tpma Tropomyosin alpha-1 chain in Danio rerio

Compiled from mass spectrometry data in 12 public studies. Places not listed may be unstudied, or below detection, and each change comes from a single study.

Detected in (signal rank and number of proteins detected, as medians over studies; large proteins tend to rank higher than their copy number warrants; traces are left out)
• larval trunk — rank 8 of 5700 (1 study)
• larva — rank 13 of 1300 (3 studies, 8 to 160)
• embryo — rank 32 of 4100 (2 studies, 18 to 45)
• brain — rank 28 of 800 (1 study)
• atrium — rank 150 of 5300 (1 study)
• ventricle — rank 280 of 5000 (1 study)
• endothelial cells — rank 180 of 2000 (1 study)
• retina — rank 160 of 1300 (1 study)
• testis — rank 170 of 1100 (1 study)

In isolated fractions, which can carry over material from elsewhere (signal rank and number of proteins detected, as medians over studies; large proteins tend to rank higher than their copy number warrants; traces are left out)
• skeletal muscle, mitochondria — rank 43 of 1100 (1 study)